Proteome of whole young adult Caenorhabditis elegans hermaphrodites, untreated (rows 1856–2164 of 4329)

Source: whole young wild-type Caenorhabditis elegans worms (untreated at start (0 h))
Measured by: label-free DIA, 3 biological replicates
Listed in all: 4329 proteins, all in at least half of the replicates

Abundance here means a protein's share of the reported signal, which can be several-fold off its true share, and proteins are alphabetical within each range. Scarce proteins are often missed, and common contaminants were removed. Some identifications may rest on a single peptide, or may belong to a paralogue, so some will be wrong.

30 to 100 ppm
2O16 (2O16)
aagr-4 (Glycoside hydrolase family 31 N-terminal domain-containing protein)
abts-1 (Anion exchange protein)
acc-3 (Acetylcholine-gated chloride channel subunit acc-3)
acl-2 (Putative 1-acyl-sn-glycerol-3-phosphate acyltransferase acl-2)
acs-22 (Very long-chain fatty acid transport protein)
adr-1 (A-to-I RNA editing regulator adr-1)
agl-1 (Glycogen debranching enzyme)
akap-1 (KH domain-containing protein akap-1)
alg-1 (Protein argonaute-1)
algn-5 (dolichyl-phosphate beta-glucosyltransferase)
alh-11 (Aldehyde dehydrogenase domain-containing protein)
alh-5 (Aldehyde dehydrogenase)
aman-1 (Alpha-mannosidase)
amph-1 (Amphiphysin)
apa-2 (AP-2 complex subunit alpha)
arx-3 (Actin-related protein 2/3 complex subunit)
B0024.11 (Putative pseudouridine synthase B0024.11)
B0416.5 (Uncharacterized protein B0416.5)
B0564.2 (Fe2OG dioxygenase domain-containing protein)
bicd-1 (Protein bicaudal D homolog)
blos-2 (Biogenesis of lysosome-related organelles complex 1 subunit 2)
C01G10.9 (Methylthioribose-1-phosphate isomerase)
C01G8.1 (Uncharacterized protein)
C02B10.3 (EGF-like domain-containing protein C02B10.3)
C02B10.4 (RRM domain-containing protein)
C10B5.3 (Uncharacterized protein)
C10C5.4 (N-acyl-aliphatic-L-amino acid amidohydrolase)
C10G8.4 (TIL domain-containing protein)
C12D12.1 (IgGFc_binding domain-containing protein)
C14H10.3 (Pyridoxal-dependent decarboxylase domain-containing protein 1)
C16C10.4 (Probable histone deacetylase complex subunit SAP18)
C16C10.8 (Uncharacterized protein C16C10.8)
C29E4.12 (Protein FMC1 homolog)
C29F5.1 (START domain-containing protein)
C39D10.8 (DUF4440 domain-containing protein)
C44C10.9 (CX domain-containing protein)
C45G9.5 (Uncharacterized protein C45G9.5)
C46C2.2 (Major facilitator superfamily (MFS) profile domain-containing protein)
C53H9.2 (Large subunit GTPase 1 homolog)
cat-4 (GTP cyclohydrolase 1)
ccar-1 (SAP domain-containing ribonucleoprotein)
cdr-3 (CaDmium Responsive)
cdr-6 (CaDmium Responsive)
cec-1 (Chromo domain-containing protein cec-1)
cec-5 (Chromo domain-containing protein)
ced-10 (Ras-related protein ced-10)
CELE_D1054.8 (DeHydrogenases, Short chain)
CELE_D2030.2 (ATP-dependent Clp protease ATP-binding subunit clpX-like, mitochondrial)
CELE_F01F1.15 (DUF3456 domain-containing protein)
CELE_F07A11.5 (Ribokinase)
CELE_F17C8.9 (Aspartate dehydrogenase domain-containing protein)
CELE_F19B6.1 (Uridine kinase)
CELE_F20D6.11 (Rieske domain-containing protein)
CELE_F28C6.8 (Phosphatidylglycerophosphatase and protein-tyrosine phosphatase 1)
CELE_F33H2.6 (Regulator of microtubule dynamics protein 1)
CELE_F39B2.3 (15-oxoprostaglandin 13-reductase)
CELE_F39H12.3 (RIIa domain-containing protein)
CELE_F39H2.3 (Aminomethyltransferase folate-binding domain-containing protein)
CELE_F41G3.6 (DUF2013 domain-containing protein)
CELE_F42A6.6 (Hikeshi-like domain-containing protein)
CELE_F42C5.9 (PH domain-containing protein)
CELE_F42G10.1 (Peptidase_M13 domain-containing protein)
CELE_F54E2.1 (CUB_2 domain-containing protein)
CELE_F54F7.3 (DUF19 domain-containing protein)
CELE_F56A8.3 (Disease resistance R13L4/SHOC-2-like LRR domain-containing protein)
CELE_F56B3.11 (Mitochondrial import inner membrane translocase subunit Tim21)
CELE_F56D5.6 (FK506-binding protein 5-like)
CELE_F57C2.5 (Strictosidine synthase conserved region domain-containing protein)
CELE_F58B4.5 (CHK kinase-like domain-containing protein)
CELE_H29C22.1 (NTF2-like domain-containing protein)
CELE_K08F4.3 (Translocon-associated protein subunit beta)
CELE_M02H5.8 (30S ribosomal protein S15)
CELE_R02F2.7 (Myb-binding protein 1A-like protein)
CELE_R09H10.5 (EGF-like domain-containing protein)
CELE_R193.2 (VWFA domain-containing protein)
CELE_T05F1.2 (F-box associated domain-containing protein)
CELE_T09A5.15 (Small integral membrane protein 26)
CELE_T20G5.9 (Partner of Y14 and mago)
CELE_T21B6.3 (Apple domain-containing protein)
CELE_T24B8.3 (Prothymosin alpha)
CELE_W02D3.12 (Succinate dehydrogenase assembly factor 4, mitochondrial)
CELE_W03D8.9 (Membrane transporter protein)
CELE_W04G3.5 (Ribose-phosphate pyrophosphokinase N-terminal domain-containing protein)
CELE_Y105C5B.15 (Purple acid phosphatase)
CELE_Y119D3B.21 (Protein KRI1 homolog)
CELE_Y14H12B.1 (DUF659 domain-containing protein)
CELE_Y23H5B.5 (U3 small nucleolar RNA-associated protein 15 homolog)
CELE_Y37D8A.19 (Secreted protein)
CELE_Y54E10A.6 (B3/B4 tRNA-binding domain-containing protein)
CELE_Y54G11A.2 (Coiled-coil domain-containing protein 25)
CELE_Y54G11A.7 (Tetratricopeptide repeat protein 38)
CELE_Y54H5A.2 (Protein HGH1 homolog)
CELE_Y56A3A.7 (Homeobox protein cut-like)
CELE_Y69A2AR.28 (PEST proteolytic signal-containing nuclear protein)
CELE_Y71H2AM.20 (Serine/threonine-protein phosphatase 2A activator)
CELE_Y76B12C.3 (Selenoprotein F)
CELE_ZK973.9 (SS18 N-terminal domain-containing protein)
ckc-1 (ethanolamine kinase)
cle-1 (CLE-1C protein)
clec-47 (C-type lectin domain-containing protein)
cnb-1 (Protein phosphatase 2B regulatory subunit cnb-1)
comt-3 (Catechol O-methyltransferase domain-containing protein 1)
cor-1 (Coronin-like protein cor-1)
cpr-4 (Cathepsin B-like cysteine proteinase 4)
cpz-2 (cathepsin X)
cul-1 (Cullin-1)
D2023.4 (Thialysine N-epsilon-acetyltransferase)
dab-1 (PID domain-containing protein)
dao-2 (Domain of unknown function DB domain-containing protein)
ddb-1 (DNA damage-binding protein 1)
ddo-2 (D-aspartate oxidase 2)
ddo-3 (D-aspartate oxidase 3)
dgn-1 (Dystroglycan 1)
dhp-1 (Dihydropyrimidinase 1)
dhs-30 (Rhodanese domain-containing protein)
dhs-9 (Dehydrogenase/reductase SDR family member 1)
dlg-1 (Disks large homolog 1)
dohh-1 (Deoxyhypusine hydroxylase)
dpf-3 (Dipeptidyl Peptidase Four (IV) family)
drp-1 (Dynamin-1-like protein drp-1)
dylt-1 (DYnein Light chain (Tctex type))
dyrb-1 (Dynein light chain roadblock)
ebp-1 (Microtubule End Binding Protein)
ech-2 (Enoyl-CoA hydratase domain-containing protein 3, mitochondrial)
ecps-1 (Proteasome component Ecm29 N-terminal domain-containing protein)
edc-3 (DFDF domain-containing protein)
edc-4 (FHA domain-containing protein)
eelo-2 (Peptidase M3A/M3B catalytic domain-containing protein)
egl-30 (Guanine nucleotide-binding protein subunit alpha)
epg-3 (Ectopic P granules protein 3)
ept-1 (EthanolaminePhosphoTransferase 1 homolog)
exc-4 (Chloride intracellular channel exc-4)
F36G3.2 (Uncharacterized protein F36G3.2)
F54C8.7 (Uncharacterized protein F54C8.7)
faah-4 (Monoglyceride lipase faah-4)
fat-1 (Omega-3 fatty acid desaturase fat-1)
fbxa-64 (F-box domain-containing protein)
fce-1 (CAAX prenyl protease 1 homolog)
fem-2 (Protein phosphatase fem-2)
fnta-1 (Protein farnesyltransferase/geranylgeranyltransferase type-1 subunit alpha)
fntb-1 (Protein farnesyltransferase subunit beta)
fust-1 (RNA-binding protein FUS)
gba-4 (Putative glucosylceramidase 4)
gcp-2.1 (Glutamate carboxypeptidase 2 homolog)
ger-1 (GDP-L-fucose synthase)
ges-1 (Gut esterase 1)
gex-4 (GPN-loop GTPase 3)
ggtb-1 (Probable geranylgeranyl transferase type-2 subunit beta)
glrx-22 (Glutaredoxin domain-containing protein)
grd-10 (Ground-like domain-containing protein)
gut-2 (U6 snRNA-associated Sm-like protein LSm2)
haf-9 (ABC-type antigen peptide transporter)
hap-1 (Inosine triphosphate pyrophosphatase)
hecd-1 (E3 ubiquitin-protein ligase hecd-1)
hint-3 (Adenosine 5'-monophosphoramidase HINT3)
hmg-1.2 (High mobility group protein 1.2)
hmg-12 (High mobility group protein hmg-12)
hmg-5 (HMG box-containing protein 5)
hoe-1 (Zinc phosphodiesterase ELAC protein 2 homolog)
hrg-10 (DUF833-domain-containing protein)
hrg-7 (Aspartic protease 10)
hsp-16.2 (Heat shock protein hsp-16.2)
hum-8 (Myosin motor domain-containing protein)
hxk-3 (Phosphotransferase)
idhg-2 (Isocitrate dehydrogenase [NAD] subunit, mitochondrial)
idpc-3 (Intrinsically Disordered Protein, class C)
idpc-5 (Intrinsically Disordered Protein, class C)
ifo-1 (Intermediate Filament Organize)
ifp-1 (Intermediate filament protein ifp-1)
inx-13 (Innexin)
K02F3.2 (Probable calcium-binding mitochondrial carrier K02F3.2)
K05C4.2 (Protein jagunal homolog)
K12H4.3 (Ribosome biogenesis protein BRX1 homolog)
kin-36 (Protein kinase domain-containing protein)
kola-5 (EGF-like domain-containing protein)
lcmt-1 (Leucine carboxyl methyltransferase 1)
lec-12 (Galectin)
lem-2 (LEM protein 2)
let-418 (Protein let-418)
lmtr-2 (Ragulator complex protein LAMTOR2 homolog)
lmtr-5 (Late endosomal/lysosomal adaptor and MAPK and MTOR activator 5)
lpd-3 (Bridge-like lipid transfer protein family member 1 C-terminal domain-containing protein)
ltah-1.1 (Aminopeptidase ltah-1.1)
mcm-5 (DNA replication licensing factor mcm-5)
mct-3 (Major facilitator superfamily (MFS) profile domain-containing protein)
mdt-9 (Guanine nucleotide exchange factor MSS4)
mex-6 (Zinc finger protein mex-6)
misc-1 (Mitochondrial 2-oxoglutarate/malate carrier protein)
mmaa-1 (Methylmalonic aciduria type A homolog, mitochondrial)
moc-2 (molybdopterin molybdotransferase)
mppa-1 (Mitochondrial-processing peptidase subunit alpha)
mrp-5 (Multidrug resistance-associated protein 5)
mrpl-46 (Large ribosomal subunit protein mL46)
mrpl-48 (Small ribosomal subunit protein uS10 domain-containing protein)
mrpl-50 (Large ribosomal subunit protein mL50)
mrpl-55 (39S ribosomal protein L55, mitochondrial)
mrps-15 (Small ribosomal subunit protein uS15m)
mrps-2 (Small ribosomal subunit protein uS2m)
mrps-23 (Small ribosomal subunit protein mS23)
mrps-26 (Small ribosomal subunit protein mS26)
mrps-34 (Mitochondrial Ribosomal Protein, Small)
ncx-2 (Calx-beta domain-containing protein)
ndrr-1 (Protein NDRG3)
nduf-2.2 (Complex I-49kD)
nduv-3 (NADH dehydrogenase [ubiquinone] flavoprotein 3, mitochondrial)
nex-2 (Annexin)
nfs-1 (cysteine desulfurase)
nlp-26 (Neuropeptide-Like Protein)
nobh-1 (RNA-binding protein NOB1)
nog-1 (Nucleolar GTP-binding protein 1)
nos-3 (Nanos-type domain-containing protein)
npp-13 (Nuclear pore protein)
npp-20 (Protein SEC13 homolog)
nprt-1 (Nicotinate phosphoribosyltransferase)
nra-2 (Nicalin)
nsph-3.2 (Nematode Specific Peptide family)
nssp-60 (UPF0506 domain-containing protein)
nta-1 (DeHydrogenases, Short chain)
ntl-3 (Not3 domain-containing protein)
nuc-1 (Deoxyribonuclease-2)
paxt-1 (Partner of xrn-2 protein 1)
pdcd-2 (MYND-type domain-containing protein)
plk-1 (Serine/threonine-protein kinase plk-1)
ppfr-2 (Protein Phosphatase Four Regulatory subunit)
pph-4.1 (Serine/threonine-protein phosphatase 4 catalytic subunit 1)
pps-1 (Bifunctional 3'-phosphoadenosine 5'-phosphosulfate synthase pps-1)
pqn-87 (MATH domain-containing protein)
prdh-1 (Proline dehydrogenase 1, mitochondrial)
pri-2 (DNA primase large subunit)
prmt-5 (Protein arginine N-methyltransferase 5)
puf-12 (Pumilio domain-containing protein 12)
puf-9 (PUM-HD domain-containing protein)
pxl-1 (Paxillin homolog 1)
pycr-4 (Putative pyrroline-5-carboxylate reductase 4)
R151.8A (R151.8A protein)
rab-18 (Ras-related protein Rab-18)
rae-1 (mRNA export factor rae-1)
rap-1 (Ras-related protein Rap-1)
rhi-1 (Probable rho GDP-dissociation inhibitor)
rml-3 (dTDP-4-dehydrorhamnose 3,5-epimerase)
rml-5 (NAD(P)-binding domain-containing protein)
rnst-2 (Ribonuclease T2 protein rnst-2)
rpb-11 (Probable DNA-directed RNA polymerase II subunit RPB11)
rrsr-1 (Ribosome biogenesis regulatory protein homolog)
saps-1 (Serine/threonine-protein phosphatase 6 regulatory subunit)
sart-3 (Spliceosome associated factor 3, U4/U6 recycling protein)
scpl-4 (Mitochondrial import inner membrane translocase subunit TIM50)
sec-24.2 (Yeast SEC homolog)
serp-1.2 (Stress-associated endoplasmic reticulum protein)
sfa-1 (Branchpoint-bridging protein)
sftb-1 (Splicing factor 3B subunit 1 domain-containing protein)
skpo-1 (Peroxidase skpo-1)
skr-4 (Skp1-related protein)
slc-25a18.1 (Mitochondrial glutamate carrier 1)
sma-1 (Spectrin beta chain)
smap-1 (Arf-GAP domain-containing protein)
snap-29 (Soluble NSF attachment protein 29)
snx-1 (PX domain-containing protein)
snx-6 (PX domain-containing protein)
spig-9 (Minor capsid protein)
spk-1 (Serine/threonine-protein kinase spk-1)
srp-1 (Serine or cysteine protease inhibitor)
srp-6 (Serine or cysteine protease inhibitor)
stl-1 (Stomatin-like protein stl-1)
sup-1 (Protein SUP-1)
sup-26 (RRM domain-containing protein)
swd-2.2 (WD_REPEATS_REGION domain-containing protein)
swsn-6 (Actin-related protein 4)
syx-3 (Putative syntaxin-3)
syx-7 (t-SNARE coiled-coil homology domain-containing protein)
szy-20 (Suppressor of zyg-1 protein 20)
T01D1.4 (Probable inactive acireductone dioxygenase 1)
T16G12.1 (Putative aminopeptidase-2)
taap-1 (TAil-Anchored Protein)
tac-1 (Transforming acid coiled-coil-containing protein 1)
tag-151 (Pre-rRNA-processing protein TSR1 homolog)
tag-335 (Mannose-1-phosphate guanylyltransferase catalytic subunit beta)
tag-72 (mRNA cap guanine-N(7) methyltransferase)
tbc-15
tbh-1 (Tyramine beta-hydroxylase)
tram-1 (Translocating chain-associated membrane protein)
trm-1 (tRNA (guanine(26)-N(2))-dimethyltransferase)
trx-2 (Probable thioredoxin-2)
trx-4 (Thioredoxin)
tsg-101 (Tumor susceptibility gene 101 protein)
ttr-32 (Transthyretin-like family protein)
ttr-44 (Transthyretin-like family protein)
txdc-9 (Thioredoxin domain-containing protein 9)
txt-17 (Transcellular chaperone signaling (X)cross tissue)
tyms-1 (Thymidylate synthase)
uba-2 (SUMO-activating enzyme subunit uba-2)
ubc-14 (Ubiquitin-conjugating enzyme E2 G2)
ufc-1 (Ubiquitin-fold modifier-conjugating enzyme 1)
ufd-1 (Ubiquitin fusion degradation protein 1 homolog)
ugt-12 (glucuronosyltransferase)
ule-1 (Chitin-binding type-2 domain-containing protein)
unc-32 (V-type proton ATPase 116 kDa subunit a 1)
unc-96 (CRE-UNC-96 protein)
upp-1 (Uridine and thymidine phosphorylase)
vps-2 (Charged multivesicular body protein 2a)
vps-29 (Vacuolar protein sorting-associated protein 29)
vps-60 (Charged multivesicular body protein 5)
W09C3.4 (Probable DNA-directed RNA polymerase III subunit RPC6)
Y54E10A.10 (Ribosome production factor 2 homolog)
y62h9a.3 (Candidate secreted effector protein)
ykt-6 (YKT6 (Yeast v-SNARE) homolog)
ZC412.3 (Uncharacterized protein ZC412.3)
znf-622 (C2H2-type domain-containing protein)